## Drosophila melanogaster CG9231 UPF0389 protein CG9231

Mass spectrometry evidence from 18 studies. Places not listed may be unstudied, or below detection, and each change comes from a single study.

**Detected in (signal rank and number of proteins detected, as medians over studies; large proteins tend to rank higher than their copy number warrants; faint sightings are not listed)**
  flight muscle	no. 490 of 2200 (1 study)
  head	no. 880 of 4600 (4 studies, 580 to 3100)
  female reproductive tract	no. 540 of 1700 (1 study)
  whole body	no. 970 of 3100 (3 studies, 470 to 1300)
  testis	no. 1500 of 5700 (1 study)
  male accessory gland	no. 820 of 1500 (1 study)
  midgut	no. 1300 of 2400 (1 study)
  larva	no. 2300 of 5100 (2 studies, 2100 to 2400)
  prepupa	no. 4600 of 6900 (1 study)

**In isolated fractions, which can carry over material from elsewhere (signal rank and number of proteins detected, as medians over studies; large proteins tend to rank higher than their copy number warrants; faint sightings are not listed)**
  Kc167 cells, nucleus	no. 380 of 3600 (1 study)
  embryo, nucleus	no. 490 of 3600 (1 study)
  L2-4 cells, final pellet	no. 890 of 3300 (1 study)

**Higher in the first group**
  Drosophila S2R+ cells; Virilizer knockdown vs lacZ control knockdown: 1.8× (n=4)

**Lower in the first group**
  dissected guts of adult female Drosophila melanogaster; P. entomophila infection (16 h) vs uninfected: 1.5× (n=5)
  midguts of w1118 Drosophila melanogaster animals; 0 h RPF vs -4 h RPF: quantified only in -4 h RPF (n=4)

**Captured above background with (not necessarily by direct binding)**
  anti-FLAG pull-downs from Drosophila melanogaster OSCs expressing Shu-FLAG vs anti-FLAG pull-downs from Drosophila melanogaster OSCs expressing luciferase-FLAG; Shu-FLAG pull-down vs luciferase-FLAG pull-down: quantified only in Shu-FLAG (n=3)